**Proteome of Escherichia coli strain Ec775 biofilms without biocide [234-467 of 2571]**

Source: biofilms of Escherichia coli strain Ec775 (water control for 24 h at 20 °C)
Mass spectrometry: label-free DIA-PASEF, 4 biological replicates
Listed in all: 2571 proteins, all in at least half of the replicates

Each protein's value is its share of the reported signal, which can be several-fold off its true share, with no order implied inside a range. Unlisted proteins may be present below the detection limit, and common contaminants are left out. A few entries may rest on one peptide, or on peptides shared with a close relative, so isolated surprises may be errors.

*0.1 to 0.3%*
gene	protein
rplT	Large ribosomal subunit protein bL20

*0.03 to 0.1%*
gene_name	protein_name
accD	Acetyl-coenzyme A carboxylase carboxyl transferase subunit beta
acnB	Aconitate hydratase B
acpP	Acyl carrier protein
acrA	Multidrug efflux pump subunit AcrA
acs	Acetyl-coenzyme A synthetase
acuI	Probable acrylyl-CoA reductase AcuI
adhP	Alcohol dehydrogenase, propanol-preferring
agp	Glucose-1-phosphatase
alaS	Alanine--tRNA ligase
aldB	Aldehyde dehydrogenase B
apt	Adenine phosphoribosyltransferase
aroK	Shikimate kinase 1
asd	Aspartate-semialdehyde dehydrogenase
asnB	Asparagine synthetase B [glutamine-hydrolyzing]
aspS	Aspartate--tRNA ligase
astD	N-succinylglutamate 5-semialdehyde dehydrogenase
atpF	ATP synthase subunit b
bamA	Outer membrane protein assembly factor BamA
bamB	Outer membrane protein assembly factor BamB
bamC	Outer membrane protein assembly factor BamC
bamD	Outer membrane protein assembly factor BamD
bcp	Peroxiredoxin Bcp
blc	Outer membrane lipoprotein Blc
carA	Carbamoyl phosphate synthase small chain
carB	Carbamoyl phosphate synthase large chain
chrR	Quinone reductase
clpA	ATP-dependent Clp protease ATP-binding subunit ClpA
clpX	ATP-dependent Clp protease ATP-binding subunit ClpX
crl	Sigma factor-binding protein Crl
crp	DNA-binding transcriptional dual regulator CRP
csgD	CsgBAC operon transcriptional regulatory protein
csgG	Curli production assembly/transport component CsgG
cydB	Cytochrome bd-I ubiquinol oxidase subunit 2
cyoA	Cytochrome bo(3) ubiquinol oxidase subunit 2
cyoB	Cytochrome bo(3) ubiquinol oxidase subunit 1
cysP	Thiosulfate-binding protein
cysQ	3'(2'),5'-bisphosphate nucleotidase CysQ
cysS	Cysteine--tRNA ligase
dacA	D-alanyl-D-alanine carboxypeptidase DacA
dacC	D-alanyl-D-alanine carboxypeptidase DacC
dapA	4-hydroxy-tetrahydrodipicolinate synthase
dapD	2,3,4,5-tetrahydropyridine-2,6-dicarboxylate N-succinyltransferase
darP	Dual-action ribosomal maturation protein DarP
dcrB	Inner membrane lipoprotein DcrB
degP	Periplasmic serine endoprotease DegP
degQ	Periplasmic pH-dependent serine endoprotease DegQ
deoA	Thymidine phosphorylase
deoD	Purine nucleoside phosphorylase DeoD-type
der	GTPase Der
dhaL	PEP-dependent dihydroxyacetone kinase, ADP-binding subunit DhaL
dkgA	Methylglyoxal reductase DkgA
dksA	RNA polymerase-binding transcription factor DksA
dmsA	Dimethyl sulfoxide reductase DmsA
dnaJ	Chaperone protein DnaJ
dolP	Outer membrane lipoprotein DolP
eda	KHG/KDPG aldolase
ettA	Energy-dependent translational throttle protein EttA
fabA	3-hydroxydecanoyl-[acyl-carrier-protein] dehydratase
fabG	3-oxoacyl-[acyl-carrier-protein] reductase FabG
fabH	Beta-ketoacyl-[acyl-carrier-protein] synthase III
fadL	Long-chain fatty acid transport protein
fbp	Fructose-1,6-bisphosphatase class 1
fldA	Flavodoxin 1
folA	Dihydrofolate reductase
folD	Bifunctional protein FolD
frdA	Fumarate reductase flavoprotein subunit
frdB	Fumarate reductase iron-sulfur subunit
fre	NAD(P)H-flavin reductase
gabT	4-aminobutyrate aminotransferase GabT
gcvT	Aminomethyltransferase
gldA	Glycerol dehydrogenase
glmS	Glutamine--fructose-6-phosphate aminotransferase [isomerizing]
glpK	Glycerol kinase
gltX	Glutamate--tRNA ligase
glyS	Glycine--tRNA ligase beta subunit
gmhA	Phosphoheptose isomerase
gpmI	2,3-bisphosphoglycerate-independent phosphoglycerate mutase
greA	Transcription elongation factor GreA
grpE	Protein GrpE
grxB	Glutaredoxin 2
gstA	Glutathione S-transferase GstA
gstB	Glutathione S-transferase GstB
guaA	GMP synthase [glutamine-hydrolyzing]
gyrA	DNA gyrase subunit A
gyrB	DNA gyrase subunit B
hchA	Protein/nucleic acid deglycase 1
hemL	Glutamate-1-semialdehyde 2,1-aminomutase
hflK	Modulator of FtsH protease HflK
hinT	Purine nucleoside phosphoramidase
hisS	Histidine--tRNA ligase
hldE	Bifunctional protein HldE
hslV	ATP-dependent protease subunit HslV
ileS	Isoleucine--tRNA ligase
infA	Translation initiation factor IF-1
iscS	Cysteine desulfurase IscS
iscU	Iron-sulfur cluster assembly scaffold protein IscU
kdsA	2-dehydro-3-deoxyphosphooctonate aldolase
kdsB	3-deoxy-manno-octulosonate cytidylyltransferase
lamB	Maltoporin
lepA	Elongation factor 4
lepB	Signal peptidase I
leuS	Leucine--tRNA ligase
lolA	Outer-membrane lipoprotein carrier protein
lptA	Lipopolysaccharide export system protein LptA
lpxA	Acyl-[acyl-carrier-protein]--UDP-N-acetylglucosamine O-acyltransferase
malE	Maltose/maltodextrin-binding periplasmic protein
manA	Mannose-6-phosphate isomerase
manY	PTS system mannose-specific EIIC component
map	Methionine aminopeptidase
melA	Alpha-galactosidase
menB	1,4-dihydroxy-2-naphthoyl-CoA synthase
metG	Methionine--tRNA ligase
metQ	D-methionine-binding lipoprotein MetQ
minD	Septum site-determining protein MinD
mlaC	Intermembrane phospholipid transport system binding protein MlaC
msrA	Peptide methionine sulfoxide reductase MsrA
mtlA	PTS system mannitol-specific EIICBA component
mtnN	5'-methylthioadenosine/S-adenosylhomocysteine nucleosidase
nagB	Glucosamine-6-phosphate deaminase
nmpC	Putative outer membrane porin protein NmpC
nrdA	Ribonucleoside-diphosphate reductase 1 subunit alpha
nrdB	Ribonucleoside-diphosphate reductase 1 subunit beta
nuoA	NADH-quinone oxidoreductase subunit A
nuoC	NADH-quinone oxidoreductase subunit C/D
nuoG	NADH-quinone oxidoreductase subunit G
nuoH	NADH-quinone oxidoreductase subunit H
nuoI	NADH-quinone oxidoreductase subunit I
nusB	Transcription antitermination protein NusB
ompR	DNA-binding dual transcriptional regulator OmpR
ompW	Outer membrane protein W
osmC	Peroxiredoxin OsmC
osmE	Osmotically-inducible putative lipoprotein OsmE
pal	Peptidoglycan-associated lipoprotein
panB	3-methyl-2-oxobutanoate hydroxymethyltransferase
pepB	Peptidase B
pepN	Aminopeptidase N
pepQ	Xaa-Pro dipeptidase
pgi	Glucose-6-phosphate isomerase
pgl	6-phosphogluconolactonase
pheS	Phenylalanine--tRNA ligase alpha subunit
pheT	Phenylalanine--tRNA ligase beta subunit
ppc	Phosphoenolpyruvate carboxylase
ppiC	Peptidyl-prolyl cis-trans isomerase C
ppiD	Periplasmic chaperone PpiD
ppnP	Pyrimidine/purine nucleoside phosphorylase
ppsA	Phosphoenolpyruvate synthase
prlC	Oligopeptidase A
prmB	Ribosomal protein uL3 glutamine methyltransferase
proQ	RNA chaperone ProQ
ptsG	PTS system glucose-specific EIICB component
purB	Adenylosuccinate lyase
purL	Phosphoribosylformylglycinamidine synthase
purM	Phosphoribosylformylglycinamidine cyclo-ligase
purT	Formate-dependent phosphoribosylglycinamide formyltransferase
pyrB	Aspartate carbamoyltransferase catalytic subunit
pyrD	Dihydroorotate dehydrogenase (quinone)
pyrI	Aspartate carbamoyltransferase regulatory chain
qorA	Quinone oxidoreductase 1
rbfA	30S ribosome-binding factor
rcsB	Transcriptional regulatory protein RcsB
rcsF	Outer membrane lipoprotein RcsF
rdgC	Recombination-associated protein RdgC
rfbD	dTDP-4-dehydrorhamnose reductase
rhlB	ATP-dependent RNA helicase RhlB
ribB	3,4-dihydroxy-2-butanone 4-phosphate synthase
rluB	Ribosomal large subunit pseudouridine synthase B
rmf	Ribosome modulation factor
rne	Ribonuclease E
rpiA	Ribose-5-phosphate isomerase A
rplP	Large ribosomal subunit protein uL16
rpmC	Large ribosomal subunit protein uL29
rpoD	RNA polymerase sigma factor RpoD
rraB	Regulator of ribonuclease activity B
rsmC	Ribosomal RNA small subunit methyltransferase C
sdhB	Succinate dehydrogenase iron-sulfur subunit
secD	Protein translocase subunit SecD
seqA	Negative modulator of initiation of replication
serA	D-3-phosphoglycerate dehydrogenase
serC	Phosphoserine aminotransferase
serS	Serine--tRNA ligase
slp	Outer membrane protein Slp
slyB	Outer membrane lipoprotein SlyB
sodB	Superoxide dismutase [Fe]
speA	Biosynthetic arginine decarboxylase
spy	Periplasmic chaperone Spy
srmB	ATP-dependent RNA helicase SrmB
sucA	2-oxoglutarate dehydrogenase E1 component
suhB	Nus factor SuhB
surA	Chaperone SurA
talA	Transaldolase A
tktB	Transketolase 2
tnaA	Tryptophanase
tolC	Outer membrane protein TolC
topA	DNA topoisomerase 1
trpS	Tryptophan--tRNA ligase
tyrS	Tyrosine--tRNA ligase
uspE	Universal stress protein E
valS	Valine--tRNA ligase
yahK	Aldehyde reductase YahK
yajQ	Nucleotide-binding protein YajQ
ybaA	Uncharacterized protein YbaA
ybeZ	PhoH-like protein
ybjP	Uncharacterized lipoprotein YbjP
ycaO	Ribosomal protein S12 methylthiotransferase accessory factor YcaO
yccU	Uncharacterized protein YccU
ycfP	UPF0227 protein YcfP
ychF	Ribosome-binding ATPase YchF
yciF	Protein YciF
yciI	Protein YciI
yciO	Uncharacterized protein YciO
ydgA	Protein YdgA
ydgH	Protein YdgH
ydgJ	Uncharacterized oxidoreductase YdgJ
ydhF	Oxidoreductase YdhF
yeaD	Putative glucose-6-phosphate 1-epimerase
yecD	Isochorismatase family protein YecD
ygaM	Uncharacterized protein YgaM
yggE	Uncharacterized protein YggE
yhbO	Protein/nucleic acid deglycase 2
yhdW	Putative amino-acid ABC transporter-binding protein YhdW
yibF	Uncharacterized GST-like protein YibF
yibN	Uncharacterized protein YibN
yihS	Sulfoquinovose isomerase
yjbR	Uncharacterized protein YjbR
ynhG	Probable L,D-transpeptidase YnhG
yniA	Probable ketoamine kinase YniA
ynjE	Thiosulfate sulfurtransferase YnjE
yoaC	Uncharacterized protein YoaC
yrdA	Protein YrdA
ytfJ	Uncharacterized protein YtfJ
ytfQ	Galactofuranose-binding protein YtfQ
zapG	Z-ring associated protein G
zwf	Glucose-6-phosphate 1-dehydrogenase